Title: MS-D4 heavy chain variable region (A0A0X9UWK7) in Homo sapiens

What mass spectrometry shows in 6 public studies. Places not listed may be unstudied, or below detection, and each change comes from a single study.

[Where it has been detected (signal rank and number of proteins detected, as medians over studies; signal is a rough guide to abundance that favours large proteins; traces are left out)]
• vagina (microbial community with Homo sapiens); no. 140 of 520 (1 study)
• mitral valve; no. 200 of 780 (1 study)
• craniopharyngioma; no. 1700 of 5300 (1 study)
• colon mucosa; no. 1400 of 3100 (2 studies, 1400 to 1500)
• colorectal tumor; no. 1900 of 3300 (1 study)

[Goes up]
• complicated lesion vs healthy artery [human carotid artery tissue]: quantified only in Complicated lesion (n=5)